**Gallus gallus ATP5L, ATP synthase subunit**

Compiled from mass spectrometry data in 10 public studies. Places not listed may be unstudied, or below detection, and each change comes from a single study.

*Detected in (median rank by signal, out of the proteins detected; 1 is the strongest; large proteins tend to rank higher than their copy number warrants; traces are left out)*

liver  no. 140 of 3300 (2 studies, 98 to 190)
chondrogenic micromass culture  no. 200 of 5900 (1 study)
brain  no. 240 of 6300 (1 study)
DT40 cells  no. 600 of 5100 (2 studies, 420 to 780)
skeletal muscle  no. 280 of 1000 (1 study)
midbrain  no. 1600 of 5800 (1 study)
bursa of Fabricius (Gallus gallus with Reticuloendotheliosis virus)  no. 3100 of 5600 (1 study)

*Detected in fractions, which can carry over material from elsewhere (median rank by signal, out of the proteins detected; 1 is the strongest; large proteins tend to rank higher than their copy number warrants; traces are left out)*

pectoralis major muscle, sarcoplasmic reticulum  no. 230 of 1700 (1 study)

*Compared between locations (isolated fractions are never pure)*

migrasomes (trypsin) vs cell body, in Gallus gallus embryo cells: 2.5x higher (n=2)